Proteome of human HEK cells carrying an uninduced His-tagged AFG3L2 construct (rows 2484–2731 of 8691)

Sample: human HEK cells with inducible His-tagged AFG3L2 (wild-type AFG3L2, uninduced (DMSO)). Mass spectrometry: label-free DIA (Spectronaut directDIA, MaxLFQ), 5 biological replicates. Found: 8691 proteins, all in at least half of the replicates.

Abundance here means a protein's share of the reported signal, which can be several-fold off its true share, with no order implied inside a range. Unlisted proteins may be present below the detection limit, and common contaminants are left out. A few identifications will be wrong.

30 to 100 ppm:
gene,accession,protein
AASDHPPT,Q9NRN7,L-aminoadipate-semialdehyde dehydrogenase-phosphopantetheinyl transferase
ACSL1,P33121,Long-chain-fatty-acid--CoA ligase 1
ACTR10,Q9NZ32,Actin-related protein 10
AGFG1,P52594,Arf-GAP domain and FG repeat-containing protein 1
AGO1,Q9UL18,Protein argonaute-1
AK3,Q9UIJ7,"GTP:AMP phosphotransferase AK3, mitochondrial"
ANAPC2,Q9UJX6,Anaphase-promoting complex subunit 2
ANAPC4,Q9UJX5,Anaphase-promoting complex subunit 4
ANK2,Q01484,Ankyrin-2
ANK3,Q12955,Ankyrin-3
ANKFY1,Q9P2R3,Rabankyrin-5
AP1G1,O43747,AP-1 complex subunit gamma-1
APOL2,Q9BQE5,Apolipoprotein L2
ARHGEF18,Q6ZSZ5,Rho guanine nucleotide exchange factor 18
ARID3B,Q8IVW6,AT-rich interactive domain-containing protein 3B
ARRB2,P32121,Beta-arrestin-2
ASDURF,L0R819,ASNSD1 upstream open reading frame protein
ATP6V0A2,Q9Y487,V-type proton ATPase 116 kDa subunit a 2
AUH,Q13825,"Methylglutaconyl-CoA hydratase, mitochondrial"
B4GAT1,O43505,"Beta-1,4-glucuronyltransferase 1"
BAG1,Q99933,BAG family molecular chaperone regulator 1
BOLA2,Q9H3K6,BolA-like protein 2
BRAP,Q7Z569,BRCA1-associated protein
BTAF1,O14981,TATA-binding protein-associated factor 172
BUD13,Q9BRD0,BUD13 homolog
C1orf122,Q6ZSJ8,Uncharacterized protein C1orf122
C1QBP,Q07021,"Complement component 1 Q subcomponent-binding protein, mitochondrial"
CAVIN1,Q6NZI2,Caveolae-associated protein 1
CCDC86,Q9H6F5,Coiled-coil domain-containing protein 86
CCNB1,P14635,G2/mitotic-specific cyclin-B1
CCS,O14618,Copper chaperone for superoxide dismutase
CCZ1B/CCZ1,P86790,Vacuolar fusion protein CCZ1 homolog B
CEBPE,Q15744,CCAAT/enhancer-binding protein epsilon
CENPH,Q9H3R5,Centromere protein H
CEP55,Q53EZ4,Centrosomal protein of 55 kDa
CHMP2B,Q9UQN3,Charged multivesicular body protein 2b
CLGN,O14967,Calmegin
CLIP1,P30622,CAP-Gly domain-containing linker protein 1
COLEC12,Q5KU26,Collectin-12
COQ5,Q5HYK3,"2-methoxy-6-polyprenyl-1,4-benzoquinol methylase, mitochondrial"
CPNE8,Q86YQ8,Copine-8
CTCF,P49711,Transcriptional repressor CTCF
CTDNEP1,O95476,CTD nuclear envelope phosphatase 1
CTU2,Q2VPK5,Cytoplasmic tRNA 2-thiolation protein 2
CUL1,Q13616,Cullin-1
CYC1,P08574,"Cytochrome c1, heme protein, mitochondrial"
DHRS7,Q9Y394,Dehydrogenase/reductase SDR family member 7
DHX57,Q6P158,Putative ATP-dependent RNA helicase DHX57
DIAPH3,Q9NSV4,Protein diaphanous homolog 3
DIDO1,Q9BTC0,Death-inducer obliterator 1
DMAC1,Q96GE9,Distal membrane-arm assembly complex protein 1
DNAJC1,Q96KC8,DnaJ homolog subfamily C member 1
DOCK7,Q96N67,Dedicator of cytokinesis protein 7
EDF1,O60869,Endothelial differentiation-related factor 1
EFL1,Q7Z2Z2,Elongation factor-like GTPase 1
ELP2,Q6IA86,Elongator complex protein 2
EMC4,Q5J8M3,ER membrane protein complex subunit 4
ENPP4,Q9Y6X5,Bis(5'-adenosyl)-triphosphatase ENPP4
EPB41,P11171,Protein 4.1
ESRP2,Q9H6T0,Epithelial splicing regulatory protein 2
EXOSC5,Q9NQT4,Exosome complex component RRP46
EYA3,Q99504,Protein phosphatase EYA3
EZH2,Q15910,Histone-lysine N-methyltransferase EZH2
FAIM,Q9NVQ4,Fas apoptotic inhibitory molecule 1
FAM114A2,Q9NRY5,Protein FAM114A2
FARP1,Q9Y4F1,"FERM, ARHGEF and pleckstrin domain-containing protein 1"
FOXC1,Q12948,Forkhead box protein C1
FOXRED2,Q8IWF2,FAD-dependent oxidoreductase domain-containing protein 2
FSAF1,Q8NDD1,40S small subunit processome assembly factor 1
GLE1,Q53GS7,mRNA export factor GLE1
GMDS,O60547,"GDP-mannose 4,6 dehydratase"
GNE,Q9Y223,Bifunctional UDP-N-acetylglucosamine 2-epimerase/N-acetylmannosamine kinase
GNL3L,Q9NVN8,Guanine nucleotide-binding protein-like 3-like protein
GOLGA5,Q8TBA6,Golgin subfamily A member 5
GOLM2,Q6P4E1,Protein GOLM2
GPX1,P07203,Glutathione peroxidase 1
GRPEL2,Q8TAA5,"GrpE protein homolog 2, mitochondrial"
GRWD1,Q9BQ67,Glutamate-rich WD repeat-containing protein 1
GSS,P48637,Glutathione synthetase
GTF2B,Q00403,Transcription initiation factor IIB
GTF2E2,P29084,Transcription initiation factor IIE subunit beta
HACL1,Q9UJ83,2-hydroxyacyl-CoA lyase 1
HAUS4,Q9H6D7,HAUS augmin-like complex subunit 4
HAX1,O00165,HCLS1-associated protein X-1
HEXIM1,O94992,Protein HEXIM1
HIP1R,O75146,Huntingtin-interacting protein 1-related protein
HOXA13,P31271,Homeobox protein Hox-A13
HS1BP3,Q53T59,HCLS1-binding protein 3
HSDL2,Q6YN16,Hydroxysteroid dehydrogenase-like protein 2
HSPA6,P17066,Heat shock 70 kDa protein 6
INPPL1,O15357,"Phosphatidylinositol 3,4,5-trisphosphate 5-phosphatase 2"
KNSTRN,Q9Y448,Small kinetochore-associated protein
KNTC1,P50748,Kinetochore-associated protein 1
KRAS,P01116,GTPase KRas
LCMT1,Q9UIC8,Leucine carboxyl methyltransferase 1
LEMD3,Q9Y2U8,Inner nuclear membrane protein Man1
LEO1,Q8WVC0,RNA polymerase-associated protein LEO1
LIMS1,P48059,LIM and senescent cell antigen-like-containing domain protein 1
LRRC57,Q8N9N7,Leucine-rich repeat-containing protein 57
LSM14A,Q8ND56,Protein LSM14 homolog A
LSM14B,Q9BX40,Protein LSM14 homolog B
MAD1L1,Q9Y6D9,Mitotic spindle assembly checkpoint protein MAD1
MAGT1,Q9H0U3,Dolichyl-diphosphooligosaccharide--protein glycosyltransferase subunit MAGT1
MALT1,Q9UDY8,Mucosa-associated lymphoid tissue lymphoma translocation protein 1
MANF,P55145,Mesencephalic astrocyte-derived neurotrophic factor
MAP2K2,P36507,Dual specificity mitogen-activated protein kinase kinase 2
MAP7D3,Q8IWC1,MAP7 domain-containing protein 3
MAPK3,P27361,Mitogen-activated protein kinase 3
MED14,O60244,Mediator of RNA polymerase II transcription subunit 14
MED23,Q9ULK4,Mediator of RNA polymerase II transcription subunit 23
METTL16,Q86W50,RNA N(6)-adenosine-methyltransferase METTL16
MGME1,Q9BQP7,Mitochondrial genome maintenance exonuclease 1
MON2,Q7Z3U7,Protein MON2 homolog
MORF4L1,Q9UBU8,Mortality factor 4-like protein 1
MRPL18,Q9H0U6,Large ribosomal subunit protein uL18m
MSI1,O43347,RNA-binding protein Musashi homolog 1
MTMR1,Q13613,Phosphatidylinositol-3-phosphate phosphatase MTMR1
MYO1E,Q12965,Unconventional myosin-Ie
NAA16,Q6N069,"N-alpha-acetyltransferase 16, NatA auxiliary subunit"
NAXE,Q8NCW5,NAD(P)H-hydrate epimerase
NCDN,Q9UBB6,Neurochondrin
NCK1,P16333,SH2/SH3 adapter protein NCK1
NDUFA12,Q9UI09,NADH dehydrogenase [ubiquinone] 1 alpha subcomplex subunit 12
NDUFAF2,Q8N183,NADH dehydrogenase [ubiquinone] 1 alpha subcomplex assembly factor 2
NDUFAF7,Q7L592,"Protein arginine methyltransferase NDUFAF7, mitochondrial"
NDUFB4,O95168,NADH dehydrogenase [ubiquinone] 1 beta subcomplex subunit 4
NEDD4L,Q96PU5,E3 ubiquitin-protein ligase NEDD4-like
NELFA,Q9H3P2,Negative elongation factor A
NEMF,O60524,Ribosome quality control complex subunit NEMF
NOL8,Q76FK4,Nucleolar protein 8
NOP53,Q9NZM5,Ribosome biogenesis protein NOP53
NSD2,O96028,Histone-lysine N-methyltransferase NSD2
NSUN4,Q96CB9,5-cytosine rRNA methyltransferase NSUN4
NUBP2,Q9Y5Y2,Cytosolic Fe-S cluster assembly factor NUBP2
NUCB1,Q02818,Nucleobindin-1
NUF2,Q9BZD4,Kinetochore protein Nuf2
OBSL1,O75147,Obscurin-like protein 1
ORC5,O43913,Origin recognition complex subunit 5
OTULIN,Q96BN8,Ubiquitin thioesterase otulin
OXR1,Q8N573,Oxidation resistance protein 1
PACSIN3,Q9UKS6,Protein kinase C and casein kinase substrate in neurons protein 3
PALD1,Q9ULE6,Paladin
PAPSS2,O95340,Bifunctional 3'-phosphoadenosine 5'-phosphosulfate synthase 2
PATL1,Q86TB9,Protein PAT1 homolog 1
PBXIP1,Q96AQ6,Pre-B-cell leukemia transcription factor-interacting protein 1
PCYOX1,Q9UHG3,Prenylcysteine oxidase 1
PDCD2,Q16342,Programmed cell death protein 2
PDCL3,Q9H2J4,Phosducin-like protein 3
PDK1,Q15118,"[Pyruvate dehydrogenase (acetyl-transferring)] kinase isozyme 1, mitochondrial"
PDK3,Q15120,"[Pyruvate dehydrogenase (acetyl-transferring)] kinase isozyme 3, mitochondrial"
PDLIM1,O00151,PDZ and LIM domain protein 1
PDLIM7,Q9NR12,PDZ and LIM domain protein 7
PDXP,Q96GD0,Chronophin
PEX14,O75381,Peroxisomal membrane protein PEX14
PHF10,Q8WUB8,PHD finger protein 10
PHF3,Q92576,PHD finger protein 3
PHRF1,Q9P1Y6,PHD and RING finger domain-containing protein 1
PI4K2A,Q9BTU6,Phosphatidylinositol 4-kinase type 2-alpha
PIK3R4,Q99570,Phosphoinositide 3-kinase regulatory subunit 4
PIPSL,A2A3N6,Putative PIP5K1A and PSMD4-like protein
PLBD2,Q8NHP8,Putative phospholipase B-like 2
PNKP,Q96T60,Bifunctional polynucleotide phosphatase/kinase
POFUT1,Q9H488,GDP-fucose protein O-fucosyltransferase 1
POLRMT,O00411,"DNA-directed RNA polymerase, mitochondrial"
PPFIA1,Q13136,Liprin-alpha-1
PPIE,Q9UNP9,Peptidyl-prolyl cis-trans isomerase E
PPIL2,Q13356,RING-type E3 ubiquitin-protein ligase PPIL2
PRIM1,P49642,DNA primase small subunit
PRKAB1,Q9Y478,5'-AMP-activated protein kinase subunit beta-1
PRPS2,P11908,Ribose-phosphate pyrophosphokinase 2
PSAP,P07602,Prosaposin
PSMB7,Q99436,Proteasome subunit beta type-7
PSMD8,P48556,26S proteasome non-ATPase regulatory subunit 8
PSMD9,O00233,26S proteasome non-ATPase regulatory subunit 9
PTPN13,Q12923,Tyrosine-protein phosphatase non-receptor type 13
PUM2,Q8TB72,Pumilio homolog 2
PUS7L,Q9H0K6,Pseudouridylate synthase PUS7L
QTRT2,Q9H974,Queuine tRNA-ribosyltransferase accessory subunit 2
RABGAP1,Q9Y3P9,Rab GTPase-activating protein 1
RABGGTA,Q92696,Geranylgeranyl transferase type-2 subunit alpha
RARS2,Q5T160,"Probable arginine--tRNA ligase, mitochondrial"
RB1,P06400,Retinoblastoma-associated protein
RBM33,Q96EV2,RNA-binding protein 33
RCCD1,A6NED2,RCC1 domain-containing protein 1
RFC3,P40938,Replication factor C subunit 3
RMDN3,Q96TC7,Regulator of microtubule dynamics protein 3
RNF2,Q99496,E3 ubiquitin-protein ligase RING2
RPA3,P35244,Replication protein A 14 kDa subunit
RPIA,P49247,Ribose-5-phosphate isomerase
RSF1,Q96T23,Remodeling and spacing factor 1
RSU1,Q15404,Ras suppressor protein 1
RWDD1,Q9H446,RWD domain-containing protein 1
SATB2,Q9UPW6,DNA-binding protein SATB2
SCAMP4,Q969E2,Secretory carrier-associated membrane protein 4
SCRN3,Q0VDG4,Secernin-3
SEC24A,O95486,Protein transport protein Sec24A
SETD7,Q8WTS6,Histone-lysine N-methyltransferase SETD7
SLC35F6,Q8N357,Solute carrier family 35 member F6
SMG8,Q8ND04,Nonsense-mediated mRNA decay factor SMG8
SMNDC1,O75940,Survival of motor neuron-related-splicing factor 30
SORBS3,O60504,Vinexin
SRBD1,Q8N5C6,S1 RNA-binding domain-containing protein 1
SRCAP,Q6ZRS2,Helicase SRCAP
SRGAP2,O75044,SLIT-ROBO Rho GTPase-activating protein 2
SRRM1,Q8IYB3,Serine/arginine repetitive matrix protein 1
STAMBP,O95630,STAM-binding protein
STARD3NL,O95772,STARD3 N-terminal-like protein
STEAP3,Q658P3,Metalloreductase STEAP3
STK4,Q13043,Serine/threonine-protein kinase 4
STXBP2,Q15833,Syntaxin-binding protein 2
STXBP3,O00186,Syntaxin-binding protein 3
SUN1,O94901,SUN domain-containing protein 1
SYNJ2BP,P57105,Synaptojanin-2-binding protein
TAF6,P49848,Transcription initiation factor TFIID subunit 6
TBC1D13,Q9NVG8,TBC1 domain family member 13
TBC1D9B,Q66K14,TBC1 domain family member 9B
TCEAL4,Q96EI5,Transcription elongation factor A protein-like 4
TDP1,Q9NUW8,Tyrosyl-DNA phosphodiesterase 1
TFG,Q92734,Protein TFG
TGOLN2,O43493,Trans-Golgi network integral membrane protein 2
THNSL1,Q8IYQ7,Threonine synthase-like 1
THOC3,Q96J01,THO complex subunit 3
THOC7,Q6I9Y2,THO complex subunit 7
THUMPD3,Q9BV44,tRNA (guanine(6)-N(2))-methyltransferase THUMP3
TIPIN,Q9BVW5,TIMELESS-interacting protein
TMOD3,Q9NYL9,Tropomodulin-3
TNIK,Q9UKE5,TRAF2 and NCK-interacting protein kinase
TOM1L1,O75674,TOM1-like protein 1
TRAF2,Q12933,TNF receptor-associated factor 2
TRIM65,Q6PJ69,E3 ubiquitin-protein ligase TRIM65
TRIP6,Q15654,Thyroid receptor-interacting protein 6
TTC1,Q99614,Tetratricopeptide repeat protein 1
TTC13,Q8NBP0,Tetratricopeptide repeat protein 13
TTC19,Q6DKK2,"Tetratricopeptide repeat protein 19, mitochondrial"
TTC5,Q8N0Z6,Tetratricopeptide repeat protein 5
TTK,P33981,Dual specificity protein kinase TTK
UBR5,O95071,E3 ubiquitin-protein ligase UBR5
UBTF,P17480,Nucleolar transcription factor 1
UPF2,Q9HAU5,Regulator of nonsense transcripts 2
UXT,Q9UBK9,Protein UXT
VPS36,Q86VN1,Vacuolar protein-sorting-associated protein 36
VWA8,A3KMH1,von Willebrand factor A domain-containing protein 8
WDR48,Q8TAF3,WD repeat-containing protein 48
ZMAT2,Q96NC0,Zinc finger matrin-type protein 2
ZMYM2,Q9UBW7,Zinc finger MYM-type protein 2
ZMYND8,Q9ULU4,MYND-type zinc finger-containing chromatin reader ZMYND8
ZNF687,Q8N1G0,Zinc finger protein 687
ZW10,O43264,Centromere/kinetochore protein zw10 homolog